# Felis catus BST1 ADP-ribosyl cyclase/cyclic ADP-ribose hydrolase [A0A2I2UYP2]

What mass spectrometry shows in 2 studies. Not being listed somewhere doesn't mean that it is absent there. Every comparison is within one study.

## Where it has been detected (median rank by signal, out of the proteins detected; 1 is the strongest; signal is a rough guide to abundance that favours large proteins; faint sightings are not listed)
connective tissue: #53 of 1800 (1 study)
renal cortex: #990 of 2600 (1 study)
renal medulla: #1000 of 2400 (1 study)
skeletal muscle: #1100 of 2100 (1 study)